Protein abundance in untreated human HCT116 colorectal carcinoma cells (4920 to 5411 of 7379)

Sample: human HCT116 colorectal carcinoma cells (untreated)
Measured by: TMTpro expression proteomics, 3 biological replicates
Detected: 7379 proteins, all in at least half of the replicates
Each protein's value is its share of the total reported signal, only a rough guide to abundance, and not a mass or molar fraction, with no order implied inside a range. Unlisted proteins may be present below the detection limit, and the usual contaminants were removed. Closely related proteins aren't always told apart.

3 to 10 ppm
Alpha- and gamma-adaptin-binding protein p34 (AAGAB); ATP-binding cassette sub-family C member 2 (ABCC2); Alpha/beta hydrolase domain-containing protein 17A (ABHD17A); Active breakpoint cluster region-related protein (ABR); Lysophosphatidic acid phosphatase type 6 (ACP6); Actin-related protein 6 (ACTR6); Arf-GAP with GTPase, ANK repeat and PH domain-containing protein 2 (AGAP2); Arf-GAP with GTPase, ANK repeat and PH domain-containing protein 3 (AGAP3); Agrin (AGRN); Type-1 angiotensin II receptor-associated protein (AGTRAP).
LIM domain-containing protein ajuba (AJUBA); Adenylate kinase isoenzyme 6 (AK6); A-kinase anchor protein 11 (AKAP11); Archaemetzincin-2 (AMZ2); Ankyrin repeat domain-containing protein 13A (ANKRD13A); DNA dC->dU-editing enzyme APOBEC-3C (APOBEC3C); Arginase-1 (ARG1); Rho GTPase-activating protein 32 (ARHGAP32); AT-rich interactive domain-containing protein 1B (ARID1B); Aryl hydrocarbon receptor nuclear translocator (ARNT).
Aurora kinase B (AURKB); Breast cancer anti-estrogen resistance protein 3 (BCAR3); Branched-chain alpha-ketoacid dehydrogenase kinase (BCKDK); Breakpoint cluster region protein (BCR); D-beta-hydroxybutyrate dehydrogenase, mitochondrial (BDH1); Polycomb complex protein BMI-1 (BMI1); BMP-2-inducible protein kinase (BMP2K); BLOC-1-related complex subunit 7 (BORCS7); Serine/threonine-protein kinase B-raf (BRAF); Bromodomain-containing protein 7 (BRD7).
Bromodomain-containing protein 9 (BRD9); BSD domain-containing protein 1 (BSDC1); BTB/POZ domain-containing protein 2 (BTBD2); Uncharacterized protein C1orf198 (C1orf198); UPF0461 protein C5orf24 (C5orf24); Calcium/calmodulin-dependent protein kinase type IV (CAMK4); Caspase-4 (CASP4); E3 ubiquitin-protein ligase Hakai (CBLL1); E3 SUMO-protein ligase CBX4 (CBX4); Coiled-coil domain-containing protein 127 (CCDC127).
Coiled-coil domain-containing protein 85B (CCDC85B); Girdin (CCDC88A); Tumor necrosis factor receptor superfamily member 5 (CD40); Serine/threonine-protein kinase MRCK gamma (CDC42BPG); Cdc42 effector protein 1 (CDC42EP1); Sororin (CDCA5); Threonylcarbamoyladenosine tRNA methylthiotransferase (CDKAL1); Centrosomal protein of 128 kDa (CEP128); Centrosomal protein of 76 kDa (CEP76); Cilia- and flagella-associated protein 97 (CFAP97).
CGG triplet repeat-binding protein 1 (CGGBP1); Chromodomain-helicase-DNA-binding protein 3 (CHD3); Chromodomain-helicase-DNA-binding protein 9 (CHD9); Charged multivesicular body protein 4c (CHMP4C); Cip1-interacting zinc finger protein (CIZ1); Chloride channel protein 2 (CLCN2); Dual specificity protein kinase CLK4 (CLK4); Calsyntenin-1 (CLSTN1); CKLF-like MARVEL transmembrane domain-containing protein 3 (CMTM3); CKLF-like MARVEL transmembrane domain-containing protein 6 (CMTM6).
Metal transporter CNNM2 (CNNM2); Metal transporter CNNM3 (CNNM3); Conserved oligomeric Golgi complex subunit 5 (COG5); COMM domain-containing protein 6 (COMMD6); COMM domain-containing protein 7 (COMMD7); Atypical kinase COQ8A, mitochondrial (COQ8A); Cytochrome c oxidase copper chaperone (COX17); Serine/threonine-protein phosphatase CPPED1 (CPPED1); Cytokine receptor-like factor 1 (CRLF1); CREB-regulated transcription coactivator 3 (CRTC3).
Beta/gamma crystallin domain-containing protein 1 (CRYBG1); Casein kinase I isoform gamma-1 (CSNK1G1); Carboxy-terminal domain RNA polymerase II polypeptide A small phosphatase 1 (CTDSP1); CTD small phosphatase-like protein 2 (CTDSPL2); Catenin alpha-2 (CTNNA2); Epithelial discoidin domain-containing receptor 1 (DDR1); Delta(24)-sterol reductase (DHCR24); Dehydrogenase/reductase SDR family member 1 (DHRS1); ATP-dependent RNA helicase DHX8 (DHX8); Disco-interacting protein 2 homolog A (DIP2A).
DnaJ homolog subfamily B member 2 (DNAJB2); Deoxynucleotidyltransferase terminal-interacting protein 1 (DNTTIP1); Dedicator of cytokinesis protein 6 (DOCK6); Ribonuclease 3 (DROSHA); E3 ubiquitin-protein ligase DTX3L (DTX3L); tRNA-dihydrouridine(16/17) synthase [NAD(P)(+)]-like (DUS1L); Ephrin-B2 (EFNB2); Histone-lysine N-methyltransferase EHMT1 (EHMT1); eIF-2-alpha kinase GCN2 (EIF2AK4); Protein phosphatase 1 regulatory subunit 29 (ELFN2).
RNA polymerase II elongation factor ELL (ELL); Elongator complex protein 5 (ELP5); E1A-binding protein p400 (EP400); Ephrin type-B receptor 4 (EPHB4); GTPase Era, mitochondrial (ERAL1); Splicing factor ESS-2 homolog (ESS2); Ethanolamine kinase 1 (ETNK1); Protein FAM118B (FAM118B); Protein FAM133A (FAM133A); Protein FAM171A2 (FAM171A2).
Protein FAM83D (FAM83D); Protein FAM89A (FAM89A); rRNA-processing protein FCF1 homolog (FCF1); Fibroblast growth factor receptor-like 1 (FGFRL1); Peptidyl-prolyl cis-trans isomerase FKBP14 (FKBP14); Peptidyl-prolyl cis-trans isomerase FKBP7 (FKBP7); Ribitol 5-phosphate transferase FKRP (FKRP); Fibronectin type III domain-containing protein 3B (FNDC3B); Fos-related antigen 2 (FOSL2); 40S small subunit processome assembly factor 1 (FSAF1).
Furin (FURIN); GDP-fucose protein O-fucosyltransferase 4 (FUT11); Polypeptide N-acetylgalactosaminyltransferase 12 (GALNT12); Intron Large complex component GCFC2 (GCFC2); Gem-associated protein 8 (GEMIN8); ADP-ribosylation factor-binding protein GGA1 (GGA1); DNA replication complex GINS protein PSF2 (GINS2); ARF GTPase-activating protein GIT2 (GIT2); Glycerol kinase 3 (GK3); Beta-galactosidase-1-like protein 2 (GLB1L2).
GDNF-inducible zinc finger protein 1 (GZF1); Histone H2A type 2-C (H2AC20); HAUS augmin-like complex subunit 3 (HAUS3); HAUS augmin-like complex subunit 4 (HAUS4); HCLS1-associated protein X-1 (HAX1); E3 ubiquitin-protein ligase HECTD3 (HECTD3); Probable E3 ubiquitin-protein ligase HERC1 (HERC1); E3 ISG15--protein ligase HERC5 (HERC5); HLA class I histocompatibility antigen, alpha chain G (HLA-G); Biotin--protein ligase (HLCS).
Heat shock factor protein 1 (HSF1); Putative heat shock protein HSP 90-alpha A4 (HSP90AA4P); Intercellular adhesion molecule 5 (ICAM5); Protein-S-isoprenylcysteine O-methyltransferase (ICMT); Interferon gamma receptor 1 (IFNGR1); Insulin-like growth factor 2 (IGF2); Interleukin-17 receptor A (IL17RA); Protein IMPACT (IMPACT); Inositol polyphosphate 1-phosphatase (INPP1); Junctophilin-1 (JPH1).
Voltage-gated potassium channel subunit beta-2 (KCNAB2); Potassium channel subfamily K member 1 (KCNK1); Kinesin-like protein KIF3A (KIF3A); Kinesin-associated protein 3 (KIFAP3); Kinesin light chain 4 (KLC4); Kelch-like protein 11 (KLHL11); Protein KTI12 homolog (KTI12); La-related protein 1B (LARP1B); Acyl-CoA:lysophosphatidylglycerol acyltransferase 1 (LPGAT1); Leucine-rich repeat-containing protein 41 (LRRC41).
MAD2L1-binding protein (MAD2L1BP); Transcription factor MafK (MAFK); Microtubule-associated protein 1A (MAP1A); Mitogen-activated protein kinase kinase kinase 4 (MAP3K4); C-Jun-amino-terminal kinase-interacting protein 3 (MAPK8IP3); Microtubule-associated protein RP/EB family member 3 (MAPRE3); Protein max (MAX); Mediator of RNA polymerase II transcription subunit 13 (MED13); Mediator of RNA polymerase II transcription subunit 15 (MED15); Myocyte-specific enhancer factor 2D (MEF2D).
RNA N(6)-adenosine-methyltransferase METTL16 (METTL16); Microfibril-associated glycoprotein 3 (MFAP3); Alpha-1,3-mannosyl-glycoprotein 2-beta-N-acetylglucosaminyltransferase (MGAT1); Alpha-1,6-mannosyl-glycoprotein 2-beta-N-acetylglucosaminyltransferase (MGAT2); E3 ubiquitin-protein ligase MIB1 (MIB1); MICAL-like protein 1 (MICALL1); MIF4G domain-containing protein (MIF4GD); Mitochondrial peptide methionine sulfoxide reductase (MSRA); Metastasis-associated protein MTA3 (MTA3); Mitochondrial fission regulator 1 (MTFR1).
Myotubularin-related protein 9 (MTMR9); 5-taurinomethyluridine-[tRNA] synthase subunit MTO1, mitochondrial (MTO1); Peptide chain release factor 1-like, mitochondrial (MTRF1L); E3 ubiquitin-protein ligase MYCBP2 (MYCBP2); Myosin-7 (MYH7); Unconventional myosin-Va (MYO5A); N-acylneuraminate-9-phosphatase (NANP); Neurobeachin-like protein 2 (NBEAL2); Nibrin (NBN); NBPF family member NBPF19 (NBPF19).
Next to BRCA1 gene 1 protein (NBR1); NADH dehydrogenase (ubiquinone) complex I, assembly factor 6 (NDUFAF6); E3 ubiquitin-protein ligase NEDD4-like (NEDD4L); Neogenin (NEO1); Nuclear transcription factor Y subunit alpha (NFYA); Neugrin (NGRN); Nucleolar protein 9 (NOP9); Carboxyl-terminal PDZ ligand of neuronal nitric oxide synthase protein (NOS1AP); Neurogenic locus notch homolog protein 3 (NOTCH3); Nuclear receptor subfamily 2 group C member 2 (NR2C2).
Kinetochore-associated protein NSL1 homolog (NSL1); 7-methylguanosine phosphate-specific 5'-nucleotidase (NT5C3B); Uridine diphosphate glucose pyrophosphatase NUDT14 (NUDT14); 8-oxo-dGDP phosphatase NUDT18 (NUDT18); Kinetochore protein Nuf2 (NUF2); Numb-like protein (NUMBL); Dehydrodolichyl diphosphate synthase complex subunit NUS1 (NUS1); Nuclear valosin-containing protein-like (NVL); Origin recognition complex subunit 5 (ORC5); Oxysterol-binding protein-related protein 10 (OSBPL10).
tRNA N6-adenosine threonylcarbamoyltransferase, mitochondrial (OSGEPL1); Endoplasmic reticulum protein SC65 (P3H4); PAS domain-containing serine/threonine-protein kinase (PASK); PAX3- and PAX7-binding protein 1 (PAXBP1); Peroxisomal targeting signal 1 receptor (PEX5); Phagosome assembly factor 1 (PHAF1); GPI-anchor transamidase (PIGK); Phosphatidylinositol 5-phosphate 4-kinase type-2 beta (PIP4K2B); Type 1 phosphatidylinositol 4,5-bisphosphate 4-phosphatase (PIP4P1); Phospholipase D2 (PLD2).
Serine/threonine-protein kinase PLK1 (PLK1); DNA polymerase beta (POLB); DNA polymerase subunit gamma-2 (POLG2); DNA-directed RNA polymerase III subunit RPC4 (POLR3D); DNA-directed RNA polymerase III subunit RPC5 (POLR3E); POTE ankyrin domain family member J (POTEJ); Liprin-alpha-3 (PPFIA3); RING-type E3 ubiquitin-protein ligase PPIL2 (PPIL2); Interferon-inducible double-stranded RNA-dependent protein kinase activator A (PRKRA); Pre-mRNA-processing factor 39 (PRPF39).
Homologous-pairing protein 2 homolog (PSMC3IP); Proline-serine-threonine phosphatase-interacting protein 2 (PSTPIP2); Securin (PTTG1); Glutamine and serine-rich protein 1 (QSER1); Ras-related protein Rab-17 (RAB17); Ras-related protein Rab-38 (RAB38); E3 ubiquitin-protein ligase RAD18 (RAD18); RAF proto-oncogene serine/threonine-protein kinase (RAF1); Rap guanine nucleotide exchange factor 2 (RAPGEF2); RB1-inducible coiled-coil protein 1 (RB1CC1).
Ribokinase (RBKS); Rabenosyn-5 (RBSN); CAAX prenyl protease 2 (RCE1); Receptor expression-enhancing protein 3 (REEP3); RAB11-binding protein RELCH (RELCH); DNA-binding protein REPIN1 (REPIN1); E3 ubiquitin-protein ligase rififylin (RFFL); Rhophilin-2 (RHPN2); Rapamycin-insensitive companion of mTOR (RICTOR); Ras and Rab interactor 1 (RIN1).
Rho family-interacting cell polarization regulator 1 (RIPOR1); Regulator of MON1-CCZ1 complex (RMC1); E3 ubiquitin-protein ligase RNF187 (RNF187); Oxygen-regulated protein 1 (RP1); RNA polymerase II-associated protein 1 (RPAP1); Putative RNA polymerase II subunit B1 CTD phosphatase RPAP2 (RPAP2); Ribosomal RNA-processing protein 8 (RRP8); NAD(P)H oxidoreductase RTN4IP1, mitochondrial (RTN4IP1); Ryanodine receptor 2 (RYR2); Scaffold attachment factor B2 (SAFB2).
Protein Smaug homolog 2 (SAMD4B); Specifically androgen-regulated gene protein (SARG); Semaphorin-7A (SEMA7A); Sentrin-specific protease 6 (SENP6); Small EDRK-rich factor 2 (SERF2); N-sulphoglucosamine sulphohydrolase (SGSH); NAD-dependent protein deacylase sirtuin-6 (SIRT6); Mitochondrial adenyl nucleotide antiporter SLC25A25 (SLC25A25); Schlafen family member 5 (SLFN5); Sphingomyelin phosphodiesterase 2 (SMPD2).
Sorting nexin-11 (SNX11); Sorting nexin-16 (SNX16); Ankyrin repeat domain-containing protein SOWAHC (SOWAHC); Transcription factor Sp6 (SP6); Spermatogenesis-associated serine-rich protein 2 (SPATS2); Protein SREK1IP1 (SREK1IP1); Single-stranded DNA-binding protein 3 (SSBP3); StAR-related lipid transfer protein 7, mitochondrial (STARD7); Signal transducer and activator of transcription 6 (STAT6); Starch-binding domain-containing protein 1 (STBD1).
Stromal interaction molecule 2 (STIM2); Syntaxin-17 (STX17); Small VCP/p97-interacting protein (SVIP); TGF-beta-activated kinase 1 and MAP3K7-binding protein 2 (TAB2); Transcription initiation factor TFIID subunit 5 (TAF5); Transcription factor 20 (TCF20); Transcription factor E2-alpha (TCF3); Testis-expressed protein 10 (TEX10); 52 kDa repressor of the inhibitor of the protein kinase (THAP12); Thrombospondin type-1 domain-containing protein 4 (THSD4).
Transmembrane protein 106B (TMEM106B); Transmembrane protein 168 (TMEM168); Meckelin (TMEM67); Protein disulfide-isomerase TMX3 (TMX3); TNFAIP3-interacting protein 1 (TNIP1); Tonsoku-like protein (TONSL); Tumor necrosis factor receptor type 1-associated DEATH domain protein (TRADD); Trafficking protein particle complex subunit 11 (TRAPPC11); Trafficking protein particle complex subunit 13 (TRAPPC13); Trafficking protein particle complex subunit 5 (TRAPPC5).
Trafficking protein particle complex subunit 8 (TRAPPC8); Trafficking protein particle complex subunit 9 (TRAPPC9); E3 ubiquitin-protein ligase TRIM11 (TRIM11); E3 ubiquitin-protein ligase TRIM65 (TRIM65); Transient receptor potential cation channel subfamily M member 6 (TRPM6); tRNA-splicing endonuclease subunit Sen2 (TSEN2); tRNA-splicing endonuclease subunit Sen54 (TSEN54); Tetraspanin-31 (TSPAN31); Tetratricopeptide repeat protein 17 (TTC17); Tuftelin (TUFT1).
Ubiquitin-associated domain-containing protein 2 (UBAC2); Ubiquitin-associated protein 1 (UBAP1); Ubiquitin-conjugating enzyme E2 G2 (UBE2G2); Ubiquitin-conjugating enzyme E2 W (UBE2W); UbiA prenyltransferase domain-containing protein 1 (UBIAD1); Ubiquitin-like protein 7 (UBL7); UL16-binding protein 3 (ULBP3); Nucleolar pre-ribosomal-associated protein 1 (URB1); Ubiquitin-related modifier 1 (URM1); Upstream stimulatory factor 1 (USF1).
Ubiquitin carboxyl-terminal hydrolase 34 (USP34); Vascular endothelial zinc finger 1 (VEZF1); Intermembrane lipid transfer protein VPS13B (VPS13B); Vacuolar protein sorting-associated protein 37B (VPS37B); Vacuolar protein sorting-associated protein 41 homolog (VPS41); WASH complex subunit 2A (WASHC2A); WASH complex subunit 4 (WASHC4); pre-mRNA 3' end processing protein WDR33 (WDR33); WD repeat-containing protein 76 (WDR76); WW domain-containing transcription regulator protein 1 (WWTR1).
DNA repair protein complementing XP-C cells (XPC); Protein YIF1A (YIF1A); Protein yippee-like 5 (YPEL5); 3'-5' RNA helicase YTHDC2 (YTHDC2); Zinc finger CCCH domain-containing protein 7B (ZC3H7B); Zinc finger CCCH-type antiviral protein 1-like (ZC3HAV1L); Zinc finger CCCH-type with G patch domain-containing protein (ZGPAT); Zinc finger protein 24 (ZNF24); Zinc finger protein 318 (ZNF318); Zinc finger protein 503 (ZNF503).
Zinc finger protein 512B (ZNF512B); Zinc finger protein 574 (ZNF574); Zinc finger protein 616 (ZNF616); Zinc finger protein 765 (ZNF765); Ubiquitin thioesterase ZRANB1 (ZRANB1); Protein zyg-11 homolog B (ZYG11B).

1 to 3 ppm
ATP-binding cassette sub-family D member 2 (ABCD2); Actin, alpha skeletal muscle (ACTA1); Beta-actin-like protein 2 (ACTBL2); Adhesion G protein-coupled receptor E2 (ADGRE2); Alpha-ketoglutarate-dependent dioxygenase alkB homolog 4 (ALKBH4); tRNA (carboxymethyluridine(34)-5-O)-methyltransferase ALKBH8 (ALKBH8); E3 ubiquitin-protein ligase AMFR (AMFR); AMP deaminase 3 (AMPD3); Ankyrin repeat domain-containing protein 40 (ANKRD40); DCC-interacting protein 13-beta (APPL2); Rho guanine nucleotide exchange factor 11 (ARHGEF11); Armadillo repeat-containing protein 6 (ARMC6); Cyclic AMP-dependent transcription factor ATF-3 (ATF3); Activating transcription factor 7-interacting protein 1 (ATF7IP).
Cysteine protease ATG4B (ATG4B); ATP synthase peripheral stalk subunit F6, mitochondrial (ATP5PF); Copper-transporting ATPase 1 (ATP7A); Probable phospholipid-transporting ATPase IIA (ATP9A); Serine/threonine-protein kinase ATR (ATR); ATR-interacting protein (ATRIP); Tyrosine-protein kinase receptor UFO (AXL); B-cell CLL/lymphoma 7 protein family member C (BCL7C); Biorientation of chromosomes in cell division protein 1 (BOD1); BolA-like protein 1 (BOLA1); BolA-like protein 3 (BOLA3); Breast cancer metastasis-suppressor 1 (BRMS1); Protein BTG3 (BTG3); Calcineurin-binding protein cabin-1 (CABIN1).
G2/mitotic-specific cyclin-B2 (CCNB2); Cell division cycle-associated protein 3 (CDCA3); Cyclin-dependent kinase-like 3 (CDKL3); Cerebellar degeneration-related protein 2-like (CDR2L); Cell surface hyaluronidase CEMIP2 (CEMIP2); Charged multivesicular body protein 7 (CHMP7); CLIP-associating protein 2 (CLASP2); DENN domain-containing protein 10 (DENND10); Endoribonuclease Dicer (DICER1); GTP-binding protein Di-Ras1 (DIRAS1); DnaJ homolog subfamily B member 8 (DNAJB8); Dipeptidyl peptidase 8 (DPP8); Dual specificity protein phosphatase 5 (DUSP5); Dual specificity protein phosphatase 9 (DUSP9).
Protein ECT2 (ECT2); Eukaryotic elongation factor 2 kinase (EEF2K); Receptor tyrosine-protein kinase erbB-2 (ERBB2); Exocyst complex component 6B (EXOC6B); Protein phosphatase EYA3 (EYA3); Constitutive coactivator of peroxisome proliferator-activated receptor gamma (FAM120B); Polypeptide N-acetylgalactosaminyltransferase 5 (GALNT5); Growth arrest-specific protein 6 (GAS6); Glutathione hydrolase 7 (GGT7); N-acetylglucosamine-1-phosphotransferase subunits alpha/beta (GNPTAB); Glycerol-3-phosphate acyltransferase 4 (GPAT4); Vasculin (GPBP1); G-protein coupled receptor family C group 5 member C (GPRC5C); Grainyhead-like protein 2 homolog (GRHL2).
Histone deacetylase 5 (HDAC5); High mobility group nucleosome-binding domain-containing protein 3 (HMGN3); Heat shock 70 kDa protein 1-like (HSPA1L); Putative hydroxypyruvate isomerase (HYI); Inhibitor of growth protein 5 (ING5); Potassium channel subfamily K member 6 (KCNK6); Lysine-specific demethylase 3A (KDM3A); Kynurenine--oxoglutarate transaminase 1 (KYAT1); LIM domain-containing protein 2 (LIMD2); Leucine-rich repeat-containing protein 42 (LRRC42); LYR motif-containing protein 2 (LYRM2); Beta-mannosidase (MANBA); Mediator of RNA polymerase II transcription subunit 13-like (MED13L); Methyltransferase-like 26 (METTL26).
Methylated-DNA--protein-cysteine methyltransferase (MGMT); Calcium uptake protein 2, mitochondrial (MICU2); Malonyl-CoA decarboxylase, mitochondrial (MLYCD); Mitochondrial transcription rescue factor 1 (MTRES1); Nebulette (NEBL); NF-kappa-B inhibitor-interacting Ras-like protein 2 (NKIRAS2); Nicotinamide/nicotinic acid mononucleotide adenylyltransferase 1 (NMNAT1); Polynucleotide 5'-hydroxyl-kinase NOL9 (NOL9); Probable aminopeptidase NPEPL1 (NPEPL1); Cancer-related nucleoside-triphosphatase (NTPCR); U8 snoRNA-decapping enzyme (NUDT16); Nucleolar and spindle-associated protein 1 (NUSAP1); ADP-ribose glycohydrolase OARD1 (OARD1); Oxidative stress-induced growth inhibitor 1 (OSGIN1).
Prolyl 3-hydroxylase 3 (P3H3); Paralemmin-3 (PALM3); Protein PALS1 (PALS1); All trans-polyprenyl-diphosphate synthase PDSS2 (PDSS2); Membrane-associated phosphatidylinositol transfer protein 1 (PITPNM1); E3 ubiquitin-protein ligase Praja-2 (PJA2); Plakophilin-4 (PKP4); Plasminogen receptor (KT) (PLGRKT); Phospholipid scramblase 3 (PLSCR3); DNA-directed RNA polymerase III subunit RPC2 (POLR3B); DNA-directed RNA polymerase III subunit RPC10 (POLR3K); Protein phosphatase 1 regulatory subunit 14C (PPP1R14C); tRNA pseudouridine(38/39) synthase (PUS3); Ras-related protein Rab-11A (RAB11A).
RalA-binding protein 1 (RALBP1); Rap guanine nucleotide exchange factor 6 (RAPGEF6); Ribonucleoprotein PTB-binding 2 (RAVER2); Receptor expression-enhancing protein 6 (REEP6); Mitochondrial Rho GTPase 2 (RHOT2); Required for meiotic nuclear division protein 1 homolog (RMND1); Ribonuclease T2 (RNASET2); E3 ubiquitin-protein ligase RNF123 (RNF123); E3 ubiquitin-protein ligase RNF5 (RNF5); Reticulon-4 receptor-like 2 (RTN4RL2); Runt-related transcription factor 1 (RUNX1); Semaphorin-4C (SEMA4C); Semaphorin-4G (SEMA4G); Septin-5 (SEPTIN5).
Secretion-regulating guanine nucleotide exchange factor (SERGEF); Serine incorporator 5 (SERINC5); Probable helicase senataxin (SETX); Phosphatidylcholine:ceramide cholinephosphotransferase 2 (SGMS2); SH2 domain-containing protein 3A (SH2D3A); Sharpin (SHARPIN); Solute carrier family 15 member 4 (SLC15A4); CMP-sialic acid transporter (SLC35A1); Large neutral amino acids transporter small subunit 4 (SLC43A2); Anion exchange protein 2 (SLC4A2); Sorting nexin-18 (SNX18); Single-stranded DNA-binding protein 4 (SSBP4); Protein phosphatase Slingshot homolog 3 (SSH3); Signal transducer and activator of transcription 2 (STAT2).
Double-stranded RNA-binding protein Staufen homolog 2 (STAU2); Nesprin-1 (SYNE1); Transcriptional adapter 3 (TADA3); Transcription initiation factor TFIID subunit 12 (TAF12); Transcription initiation factor TFIID subunit 6 (TAF6); Serine/threonine-protein kinase TAO3 (TAOK3); Antigen peptide transporter 1 (TAP1); Antigen peptide transporter 2 (TAP2); TBC1 domain family member 10A (TBC1D10A); TBC1 domain family member 2B (TBC1D2B); Transcription factor AP-4 (TFAP4); Transcription factor Dp-1 (TFDP1); Acyl-coenzyme A thioesterase THEM4 (THEM4); Transmembrane protein 161A (TMEM161A).
Transmembrane protein 186 (TMEM186); Trimethyllysine dioxygenase, mitochondrial (TMLHE); Trafficking protein particle complex subunit 10 (TRAPPC10); E3 ubiquitin-protein ligase TRIM4 (TRIM4); Mitochondrial tRNA-specific 2-thiouridylase 1 (TRMU); Thiosulfate sulfurtransferase (TST); Tetratricopeptide repeat protein 39C (TTC39C); Transcription termination factor 2 (TTF2); Ubiquitin-conjugating enzyme E2 J1 (UBE2J1); Uridine phosphorylase 1 (UPP1); VPS35 endosomal protein-sorting factor-like (VPS35L); Actin-binding protein WASF1 (WASF1); WD repeat-containing protein 20 (WDR20); E3 ubiquitin-protein ligase XIAP (XIAP).
Zinc finger MYND domain-containing protein 11 (ZMYND11); NFX1-type zinc finger-containing protein 1 (ZNFX1).